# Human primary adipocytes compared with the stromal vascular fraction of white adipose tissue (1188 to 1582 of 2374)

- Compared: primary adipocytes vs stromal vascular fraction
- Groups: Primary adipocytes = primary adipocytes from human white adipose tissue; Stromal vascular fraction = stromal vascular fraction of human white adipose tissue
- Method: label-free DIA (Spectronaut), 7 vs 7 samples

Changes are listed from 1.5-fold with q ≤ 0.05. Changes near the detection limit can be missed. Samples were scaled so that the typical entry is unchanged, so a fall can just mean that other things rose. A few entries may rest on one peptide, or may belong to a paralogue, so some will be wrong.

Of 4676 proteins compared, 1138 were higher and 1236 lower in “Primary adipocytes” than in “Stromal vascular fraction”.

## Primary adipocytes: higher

| gene | factor | same direction in | q |
| --- | --- | --- | --- |
| ACOX1 | 2.2× | 7/7 | 0.0009 |
| PSMD14 | 2.2× | 7/7 | 0.0003 |
| GRHPR | 2.2× | 7/7 | 3e-06 |
| FMNL2 | 2.2× | 7/7 | 0.0006 |
| CSNK1G1 | 2.2× | 7/7 | 0.0003 |
| SIRT5 | 2.2× | 7/7 | 0.0002 |
| RBKS | 2.2× | 7/7 | 0.001 |
| CMBL | 2.2× | 7/7 | 6e-06 |
| ATXN2 | 2.2× | 4/4 | 0.002 |
| ENSG00000276612 | 2.2× | 7/7 | 1e-06 |
| EHBP1 | 2.2× | 7/7 | 1e-05 |
| SUCLA2 | 2.2× | 7/7 | 6e-07 |
| PPM1B | 2.2× | 6/6 | 7e-05 |
| CELF2 | 2.2× | 7/7 | 0.0005 |
| UFD1 | 2.2× | 7/7 | 5e-06 |
| DBT | 2.2× | 7/7 | 9e-07 |
| CYB5R3 | 2.2× | 7/7 | 1e-06 |
| PSMB6 | 2.2× | 7/7 | 3e-05 |
| TAPBPL | 2.2× | 7/7 | 0.001 |
| IRS1 | 2.2× | 6/6 | 0.01 |
| CHURC1-FNTB | 2.2× | 7/7 | 2e-05 |
| SMYD2 | 2.2× | 7/7 | 0.008 |
| STEAP1 | 2.2× | 7/7 | 0.002 |
| DLAT | 2.2× | 7/7 | 2e-06 |
| HACL1 | 2.2× | 7/7 | 0.03 |
| SLC1A5 | 2.2× | 7/7 | 0.0002 |
| ASPA | 2.2× | 7/7 | 0.0002 |
| STX8 | 2.2× | 7/7 | 7e-05 |
| ADH1C | 2.2× | 6/7 | 0.002 |
| ANKIB1 | 2.2× | 5/5 | 0.009 |
| CNOT3 | 2.2× | 7/7 | 0.005 |
| EEF1A1 | 2.2× | 7/7 | 5e-07 |
| HADHA | 2.2× | 7/7 | 1e-06 |
| EHHADH | 2.2× | 7/7 | 4e-06 |
| CSPG4 | 2.2× | 7/7 | 1e-05 |
| MRPL27 | 2.2× | 5/5 | 0.007 |
| EPB41L1 | 2.1× | 7/7 | 4e-05 |
| CC2D1B | 2.1× | 7/7 | 0.0003 |
| SLC25A46 | 2.1× | 7/7 | 0.0002 |
| COX19 | 2.1× | 7/7 | 0.0006 |
| PHYHD1 | 2.1× | 7/7 | 6e-05 |
| HSDL2 | 2.1× | 7/7 | 0.0002 |
| MCCC1 | 2.1× | 7/7 | 2e-05 |
| SCO1 | 2.1× | 7/7 | 2e-05 |
| RABGGTA | 2.1× | 7/7 | 1e-06 |
| OXR1 | 2.1× | 7/7 | 1e-05 |
| PPP2R1B | 2.1× | 7/7 | 0.0005 |
| SH3KBP1 | 2.1× | 7/7 | 2e-05 |
| RTN4 | 2.1× | 7/7 | 1e-07 |
| ARL6IP5 | 2.1× | 7/7 | 6e-06 |
| DNAJA2 | 2.1× | 7/7 | 7e-07 |
| PDHB | 2.1× | 7/7 | 7e-05 |
| PEX16 | 2.1× | 7/7 | 0.01 |
| DSTN | 2.1× | 7/7 | 0.001 |
| COX4I1 | 2.1× | 7/7 | 5e-05 |
| AARSD1 | 2.1× | 7/7 | 0.0002 |
| SLC38A10 | 2.1× | 7/7 | 0.0003 |
| VAPA | 2.1× | 7/7 | 6e-07 |
| PDHA1 | 2.1× | 7/7 | 5e-06 |
| NIT1 | 2.1× | 7/7 | 5e-06 |
| APOO | 2.1× | 7/7 | 5e-06 |
| LANCL1 | 2.1× | 7/7 | 2e-07 |
| ETFB | 2.1× | 7/7 | 2e-05 |
| SELENBP1 | 2.1× | 7/7 | 6e-06 |
| SH3D19 | 2.1× | 7/7 | 6e-05 |
| MT-CO2 | 2.1× | 7/7 | 0.0002 |
| COX7C | 2.1× | 7/7 | 0.0001 |
| NME1 | 2.1× | 7/7 | 0.005 |
| COX17 | 2.1× | 7/7 | 3e-05 |
| ENSEMBL:ENSBTAP00000018229 | 2.1× | 7/7 | 0.0008 |
| YME1L1 | 2.1× | 6/6 | 0.002 |
| FABP4 | 2.1× | 7/7 | 0.001 |
| CP | 2.1× | 7/7 | 0.002 |
| CMPK1 | 2.1× | 7/7 | 1e-05 |
| POFUT1 | 2.1× | 7/7 | 4e-06 |
| ITIH4 | 2.1× | 6/7 | 0.03 |
| GSTM3 | 2.1× | 6/7 | 0.006 |
| ALAD | 2.1× | 7/7 | 0.04 |
| NQO2 | 2.1× | 7/7 | 0.002 |
| NUDT4 | 2.1× | 6/6 | 0.001 |
| MYO1G | 2.1× | 7/7 | 0.004 |
| ITPK1 | 2.1× | 7/7 | 0.0004 |
| FAM234A | 2.1× | 7/7 | 0.0004 |
| COX5A | 2.1× | 6/7 | 0.005 |
| RAB33B | 2.1× | 7/7 | 6e-06 |
| SLC16A2 | 2.1× | 6/7 | 0.002 |
| DHRS7B | 2.1× | 7/7 | 5e-06 |
| PPP2R5D | 2.1× | 7/7 | 0.0002 |
| CPT2 | 2.1× | 7/7 | 6e-06 |
| PFDN1 | 2.1× | 7/7 | 4e-05 |
| ATL2 | 2.1× | 7/7 | 7e-06 |
| LETMD1 | 2.1× | 7/7 | 4e-05 |
| TACC2 | 2.1× | 7/7 | 0.0003 |
| RBP4 | 2.1× | 7/7 | 0.003 |
| DCAF8 | 2.1× | 7/7 | 0.002 |
| VKORC1L1 | 2× | 7/7 | 0.0005 |
| BLTP3A | 2× | 6/6 | 0.002 |
| UBL5 | 2× | 2/2 | 0.03 |
| RHEB | 2× | 7/7 | 0.02 |
| NSDHL | 2× | 7/7 | 0.009 |
| DMAC2L | 2× | 7/7 | 0.0004 |
| MLYCD | 2× | 7/7 | 0.004 |
| RRAGA | 2× | 7/7 | 2e-06 |
| ITGB1 | 2× | 7/7 | 9e-07 |
| HABP4 | 2× | 7/7 | 0.0009 |
| UBE2Q1 | 2× | 7/7 | 0.0002 |
| SLC4A4 | 2× | 6/6 | 0.003 |
| ENTPD5 | 2× | 7/7 | 0.01 |
| TXN2 | 2× | 7/7 | 6e-05 |
| COQ7 | 2× | 7/7 | 0.0003 |
| COG2 | 2× | 4/5 | 0.03 |
| NDUFS1 | 2× | 7/7 | 2e-05 |
| ENSG00000254692 | 2× | 7/7 | 0.006 |
| TSC2 | 2× | 7/7 | 0.01 |
| APOA1 | 2× | 6/7 | 0.02 |
| LMBRD2 | 2× | 7/7 | 0.005 |
| MPI | 2× | 7/7 | 2e-05 |
| NMT2 | 2× | 7/7 | 0.0001 |
| SUCLG2 | 2× | 7/7 | 4e-06 |
| SLC25A19 | 2× | 5/5 | 0.001 |
| ACAD9 | 2× | 7/7 | 0.0002 |
| CUX1 | 2× | 6/6 | 0.008 |
| C18orf32 | 2× | 5/6 | 0.02 |
| CAMK1 | 2× | 7/7 | 0.0002 |
| RAB4A | 2× | 7/7 | 0.01 |
| YIPF3 | 2× | 2/2 | 0.01 |
| MCFD2 | 2× | 7/7 | 2e-05 |
| PALMD | 2× | 7/7 | 0.001 |
| TTN | 2× | 6/7 | 0.005 |
| BCKDK | 2× | 5/5 | 0.001 |
| TSFM | 2× | 7/7 | 0.0002 |
| PIR | 2× | 6/6 | 0.008 |
| FUNDC2 | 2× | 7/7 | 9e-07 |
| PJA2 | 2× | 5/5 | 0.01 |
| MSRA | 2× | 6/7 | 0.007 |
| CDIPT | 2× | 7/7 | 1e-05 |
| EPHX1 | 2× | 7/7 | 1e-06 |
| RBPMS | 2× | 7/7 | 0.0008 |
| NTM | 2× | 7/7 | 0.001 |
| NDUFB3 | 2× | 7/7 | 0.0007 |
| DIAPH2 | 2× | 7/7 | 3e-05 |
| ALDH1A1 | 2× | 7/7 | 0.003 |
| ALDH1B1 | 2× | 6/7 | 0.002 |
| ATP5PO | 2× | 7/7 | 1e-05 |
| DYNC1I2 | 2× | 7/7 | 4e-05 |
| GDI1 | 2× | 7/7 | 0.0005 |
| PENK | 2× | 7/7 | 0.008 |
| SLC2A4 | 2× | 7/7 | 0.04 |
| AIDA | 2× | 7/7 | 1e-06 |
| TTC39C | 2× | 7/7 | 0.0003 |
| TPT1 | 2× | 7/7 | 3e-06 |
| POLR2M | 2× | 7/7 | 0.0008 |
| ABCC9 | 2× | 2/2 | 0.04 |
| PNPO | 2× | 7/7 | 0.0001 |
| LAMTOR3 | 2× | 7/7 | 0.004 |
| ENTPD8 | 2× | 7/7 | 3e-05 |
| PLPP1 | 1.9× | 7/7 | 0.001 |
| IDH3G | 1.9× | 7/7 | 1e-05 |
| NDUFA6 | 1.9× | 4/4 | 0.001 |
| S100A10 | 1.9× | 7/7 | 0.0002 |
| CD46 | 1.9× | 6/6 | 0.0009 |
| EPB41L2 | 1.9× | 7/7 | 3e-06 |
| OCRL | 1.9× | 7/7 | 0.0001 |
| KIF1C | 1.9× | 7/7 | 0.0009 |
| VPS26A | 1.9× | 7/7 | 2e-05 |
| COX20 | 1.9× | 7/7 | 0.001 |
| SSPN | 1.9× | 7/7 | 0.001 |
| ARL6 | 1.9× | 7/7 | 0.01 |
| PHPT1 | 1.9× | 7/7 | 0.009 |
| EEPD1 | 1.9× | 7/7 | 0.003 |
| PSMC5 | 1.9× | 7/7 | 6e-06 |
| ADI1 | 1.9× | 7/7 | 2e-05 |
| ACBD5 | 1.9× | 7/7 | 0.002 |
| RAB21 | 1.9× | 7/7 | 3e-06 |
| COX5B | 1.9× | 7/7 | 0.0009 |
| UQCRC2 | 1.9× | 7/7 | 1e-05 |
| RGCC | 1.9× | 6/7 | 0.004 |
| UQCRB | 1.9× | 7/7 | 8e-05 |
| NUDT8 | 1.9× | 7/7 | 0.005 |
| LACTB2 | 1.9× | 6/7 | 0.01 |
| ZC3H15 | 1.9× | 7/7 | 0.0006 |
| TST | 1.9× | 7/7 | 0.0004 |
| HINT2 | 1.9× | 7/7 | 2e-05 |
| MMUT | 1.9× | 7/7 | 0.0006 |
| STAT5B | 1.9× | 7/7 | 0.0002 |
| ARL8A | 1.9× | 7/7 | 0.0005 |
| AK2 | 1.9× | 7/7 | 1e-05 |
| ATIC | 1.9× | 7/7 | 4e-05 |
| EML2 | 1.9× | 6/7 | 0.0006 |
| CCDC92 | 1.9× | 7/7 | 0.006 |
| FAAH | 1.9× | 7/7 | 0.005 |
| RMDN1 | 1.9× | 7/7 | 2e-05 |
| GALNS | 1.9× | 6/7 | 0.02 |
| NAT8L | 1.9× | 7/7 | 0.003 |
| ACADSB | 1.9× | 7/7 | 7e-06 |
| RNF214 | 1.9× | 6/6 | 0.03 |
| ABCD1 | 1.9× | 7/7 | 0.0003 |
| DECR1 | 1.9× | 7/7 | 7e-06 |

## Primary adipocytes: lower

| gene | factor | same direction in | q |
| --- | --- | --- | --- |
| SQOR | 2.8× | 7/7 | 2e-06 |
| PCNP | 2.8× | 6/6 | 0.002 |
| PTBP1 | 2.8× | 7/7 | 1e-08 |
| CPSF1 | 2.8× | 7/7 | 3e-07 |
| AFDN | 2.8× | 7/7 | 0.0002 |
| CTSL | 2.8× | 3/3 | 0.0003 |
| PDS5A | 2.8× | 7/7 | 5e-08 |
| ATP2A3 | 2.8× | 3/3 | 0.01 |
| LIMD1 | 2.8× | 2/2 | 0.009 |
| RPL14 | 2.8× | 7/7 | 1e-06 |
| IFIT5 | 2.7× | 6/6 | 0.002 |
| SGSH | 2.7× | 4/4 | 0.001 |
| HNRNPU | 2.7× | 7/7 | 8e-09 |
| NECAP2 | 2.7× | 7/7 | 2e-08 |
| ELAC2 | 2.7× | 2/2 | 0.01 |
| STEAP3 | 2.7× | 4/4 | 2e-05 |
| LIG3 | 2.7× | 7/7 | 0.002 |
| DHX9 | 2.7× | 7/7 | 2e-09 |
| PLD3 | 2.7× | 7/7 | 5e-06 |
| BDH2 | 2.7× | 7/7 | 3e-07 |
| FMOD | 2.7× | 2/2 | 0.03 |
| MYLK | 2.7× | 7/7 | 9e-06 |
| SF3A3 | 2.7× | 7/7 | 2e-08 |
| CYTH3 | 2.7× | 7/7 | 3e-06 |
| SNRPA1 | 2.7× | 7/7 | 1e-07 |
| SULT1A3/SULT1A4 | 2.7× | 7/7 | 0.0006 |
| SPTA1 | 2.7× | 7/7 | 0.001 |
| THUMPD1 | 2.7× | 5/5 | 0.0003 |
| TARDBP | 2.7× | 7/7 | 3e-05 |
| CYFIP1 | 2.7× | 7/7 | 2e-07 |
| GNL1 | 2.7× | 6/6 | 5e-05 |
| DOCK8 | 2.7× | 7/7 | 0.001 |
| WDR12 | 2.7× | 6/6 | 3e-05 |
| DPY19L1 | 2.7× | 7/7 | 1e-05 |
| SNRPB2 | 2.7× | 7/7 | 2e-05 |
| MYO1E | 2.7× | 4/4 | 0.003 |
| TRMT1L | 2.7× | 3/3 | 0.004 |
| RAB17 | 2.7× | 7/7 | 0.0004 |
| GNAL | 2.7× | 7/7 | 4e-06 |
| HDAC2 | 2.7× | 7/7 | 9e-08 |
| CIRBP | 2.7× | 7/7 | 0.0007 |
| PARP10 | 2.7× | 4/4 | 4e-05 |
| DDX46 | 2.7× | 7/7 | 9e-08 |
| CD47 | 2.6× | 7/7 | 0.0001 |
| HNRNPA3 | 2.6× | 7/7 | 0.001 |
| CD59 | 2.6× | 7/7 | 0.02 |
| CHERP | 2.6× | 7/7 | 5e-07 |
| GFUS | 2.6× | 7/7 | 6e-05 |
| SNRPG | 2.6× | 6/6 | 4e-05 |
| PLOD1 | 2.6× | 7/7 | 3e-05 |
| CORO1C | 2.6× | 7/7 | 0.002 |
| CLC | 2.6× | 6/6 | 0.007 |
| SCAMP4 | 2.6× | 7/7 | 0.003 |
| URI1 | 2.6× | 3/3 | 0.04 |
| HELZ2 | 2.6× | 4/5 | 0.02 |
| FLYWCH2 | 2.6× | 7/7 | 9e-06 |
| AGFG2 | 2.6× | 5/5 | 0.0009 |
| RIGI | 2.6× | 7/7 | 3e-05 |
| ZRANB2 | 2.6× | 7/7 | 4e-05 |
| AGPAT1 | 2.6× | 7/7 | 5e-06 |
| PRAF2 | 2.6× | 7/7 | 5e-05 |
| PRKDC | 2.6× | 7/7 | 6e-09 |
| PAXX | 2.6× | 4/4 | 0.003 |
| SCAMP1 | 2.6× | 7/7 | 9e-06 |
| MGST2 | 2.6× | 7/7 | 8e-05 |
| SPPL2A | 2.6× | 7/7 | 0.0008 |
| SMARCA1 | 2.6× | 5/5 | 8e-05 |
| PID1 | 2.6× | 6/6 | 2e-05 |
| PTPN12 | 2.6× | 7/7 | 4e-06 |
| U2AF2 | 2.6× | 7/7 | 0.0002 |
| RPL27A | 2.6× | 7/7 | 7e-05 |
| XRN2 | 2.6× | 5/5 | 0.0004 |
| TOP2B | 2.6× | 7/7 | 9e-07 |
| CYP27A1 | 2.6× | 4/4 | 0.0006 |
| APOC4-APOC2 | 2.6× | 4/4 | 0.004 |
| UBLCP1 | 2.6× | 7/7 | 4e-06 |
| TJP1 | 2.6× | 7/7 | 4e-05 |
| PLEC | 2.6× | 7/7 | 4e-07 |
| SNX4 | 2.6× | 7/7 | 0.0003 |
| KHDRBS1 | 2.6× | 7/7 | 4e-07 |
| SMC3 | 2.6× | 6/7 | 0.004 |
| HNRNPLL | 2.5× | 7/7 | 1e-05 |
| NFKB1 | 2.5× | 7/7 | 4e-06 |
| HNRNPH2 | 2.5× | 7/7 | 5e-08 |
| IGKV3-20 | 2.5× | 5/5 | 0.003 |
| DDAH1 | 2.5× | 7/7 | 8e-05 |
| RBM39 | 2.5× | 7/7 | 3e-07 |
| HNRNPH3 | 2.5× | 7/7 | 4e-06 |
| ALG12 | 2.5× | 7/7 | 0.0005 |
| ZNF638 | 2.5× | 2/2 | 0.0007 |
| RAB32 | 2.5× | 7/7 | 3e-06 |
| MFSD1 | 2.5× | 7/7 | 9e-05 |
| ELAVL1 | 2.5× | 7/7 | 3e-07 |
| IGHM | 2.5× | 3/3 | 6e-05 |
| TMEM222 | 2.5× | 5/5 | 0.0005 |
| EDC4 | 2.5× | 6/6 | 0.0001 |
| ZMIZ1 | 2.5× | 4/4 | 0.0004 |
| TPMT | 2.5× | 6/6 | 0.0002 |
| YTHDC2 | 2.5× | 5/5 | 0.0008 |
| ENDOG | 2.5× | 7/7 | 0.02 |
| RFC4 | 2.5× | 5/5 | 0.0002 |
| DDI2 | 2.5× | 7/7 | 0.008 |
| RAD50 | 2.5× | 7/7 | 1e-06 |
| ACAP2 | 2.5× | 7/7 | 0.003 |
| CLIC2 | 2.5× | 2/2 | 0.006 |
| GBP1 | 2.5× | 5/5 | 7e-06 |
| FGD4 | 2.5× | 4/4 | 0.001 |
| GIT2 | 2.5× | 7/7 | 2e-06 |
| CDK9 | 2.5× | 2/2 | 0.04 |
| RPL9 | 2.5× | 7/7 | 4e-05 |
| PACSIN2 | 2.5× | 7/7 | 8e-07 |
| TAGLN | 2.5× | 5/7 | 0.04 |
| LUC7L | 2.5× | 7/7 | 3e-06 |
| AGA | 2.5× | 2/2 | 0.006 |
| GYG1 | 2.5× | 7/7 | 0.0002 |
| BLOC1S5 | 2.5× | 3/3 | 0.0006 |
| MAN1A1 | 2.5× | 7/7 | 2e-05 |
| ILKAP | 2.5× | 6/6 | 6e-06 |
| ARB2A | 2.5× | 4/4 | 0.005 |
| THYN1 | 2.5× | 6/6 | 4e-05 |
| NRBP2 | 2.5× | 7/7 | 0.004 |
| RPRD1B | 2.5× | 7/7 | 1e-05 |
| TCOF1 | 2.4× | 5/5 | 1e-05 |
| MYD88 | 2.4× | 6/7 | 0.003 |
| MTFP1 | 2.4× | 4/4 | 0.03 |
| ATXN10 | 2.4× | 4/4 | 0.0004 |
| CEP170 | 2.4× | 5/6 | 0.009 |
| LIG4 | 2.4× | 7/7 | 9e-05 |
| CYP51A1 | 2.4× | 6/6 | 0.0001 |
| SSRP1 | 2.4× | 7/7 | 1e-06 |
| TWF2 | 2.4× | 7/7 | 9e-06 |
| SHMT2 | 2.4× | 7/7 | 2e-06 |
| HNRNPA2B1 | 2.4× | 7/7 | 9e-08 |
| ARID2 | 2.4× | 5/5 | 0.002 |
| WDR3 | 2.4× | 6/6 | 3e-05 |
| P4HA1 | 2.4× | 7/7 | 0.0005 |
| NUP160 | 2.4× | 7/7 | 1e-05 |
| PDCD4 | 2.4× | 7/7 | 0.0002 |
| NUP153 | 2.4× | 7/7 | 4e-06 |
| ALDH3B1 | 2.4× | 7/7 | 6e-05 |
| NUP35 | 2.4× | 5/5 | 5e-05 |
| RBM14 | 2.4× | 4/4 | 0.004 |
| DDX47 | 2.4× | 2/2 | 0.001 |
| HACD4 | 2.4× | 2/2 | 0.006 |
| SEC13 | 2.4× | 6/7 | 0.04 |
| PSME1 | 2.4× | 7/7 | 3e-06 |
| ARPC3 | 2.4× | 7/7 | 8e-08 |
| GALNT2 | 2.4× | 7/7 | 3e-05 |
| SRSF5 | 2.4× | 7/7 | 0.0004 |
| EFTUD2 | 2.4× | 7/7 | 1e-06 |
| GSTO1 | 2.4× | 7/7 | 6e-06 |
| SLC29A1 | 2.4× | 7/7 | 0.002 |
| TRIM25 | 2.4× | 7/7 | 8e-06 |
| PRCP | 2.4× | 7/7 | 3e-07 |
| IPO13 | 2.4× | 5/5 | 0.003 |
| HNRNPUL1 | 2.4× | 7/7 | 2e-05 |
| CNN2 | 2.4× | 7/7 | 0.0004 |
| BCL10 | 2.3× | 2/2 | 0.009 |
| UGDH | 2.3× | 7/7 | 0.0002 |
| UBA7 | 2.3× | 6/7 | 0.006 |
| AKAP8 | 2.3× | 3/3 | 0.02 |
| RP2 | 2.3× | 7/7 | 2e-06 |
| SFPQ | 2.3× | 7/7 | 1e-06 |
| WARS1 | 2.3× | 7/7 | 0.0009 |
| KRT8 | 2.3× | 6/7 | 0.04 |
| PZP | 2.3× | 5/5 | 0.009 |
| PPP4C | 2.3× | 6/6 | 3e-05 |
| MARCKS | 2.3× | 7/7 | 0.002 |
| GLE1 | 2.3× | 2/2 | 0.02 |
| CNPY2 | 2.3× | 7/7 | 0.005 |
| ZFR | 2.3× | 7/7 | 4e-07 |
| NCKAP1L | 2.3× | 6/6 | 3e-06 |
| CTNNA1 | 2.3× | 7/7 | 2e-05 |
| BOP1 | 2.3× | 4/4 | 0.005 |
| PTGES3 | 2.3× | 7/7 | 4e-06 |
| NFIC | 2.3× | 7/7 | 4e-06 |
| LSM8 | 2.3× | 6/6 | 0.0006 |
| RPIA | 2.3× | 5/5 | 0.002 |
| RPL38 | 2.3× | 7/7 | 3e-05 |
| SCAF11 | 2.3× | 2/2 | 0.004 |
| PDIA4 | 2.3× | 7/7 | 3e-08 |
| GIT1 | 2.3× | 2/2 | 0.008 |
| MYBBP1A | 2.3× | 7/7 | 4e-05 |
| GATD3 | 2.3× | 6/6 | 0.01 |
| RBMX | 2.3× | 7/7 | 4e-06 |
| MAPK14 | 2.3× | 7/7 | 1e-06 |
| RBM15 | 2.3× | 5/5 | 0.0001 |
| MARK2 | 2.3× | 4/4 | 2e-05 |
| RAB11FIP1 | 2.3× | 7/7 | 2e-06 |
| SARNP | 2.3× | 6/6 | 8e-05 |
| SUPT6H | 2.3× | 5/5 | 0.0002 |
| LUZP1 | 2.3× | 4/4 | 0.005 |
| HNRNPDL | 2.3× | 7/7 | 0.0001 |
| SH3BGRL3 | 2.3× | 7/7 | 0.001 |
| RPLP2 | 2.3× | 7/7 | 0.007 |
| NCALD | 2.3× | 7/7 | 0.0001 |
| BCAS2 | 2.3× | 6/6 | 0.006 |